**Oryza sativa Glucose-6-phosphate 1-dehydrogenase (LOC_Os03g29950)**

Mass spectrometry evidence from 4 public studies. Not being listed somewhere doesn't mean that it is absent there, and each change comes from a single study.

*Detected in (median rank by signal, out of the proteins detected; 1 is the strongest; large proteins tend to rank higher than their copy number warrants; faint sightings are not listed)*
• leaf — #570 of 6200 (3 studies, 440 to 6100)
• leaf (Oryza sativa with Magnaporthe oryzae) — #520 of 2300 (1 study)
• shoot (Oryza sativa with Rhizoctonia solani) — #2900 of 4300 (1 study)

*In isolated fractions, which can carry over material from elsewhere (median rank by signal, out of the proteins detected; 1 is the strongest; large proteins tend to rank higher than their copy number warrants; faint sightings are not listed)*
• shoot, extracellular vesicles (Oryza sativa with Rhizoctonia solani) — #920 of 3300 (1 study)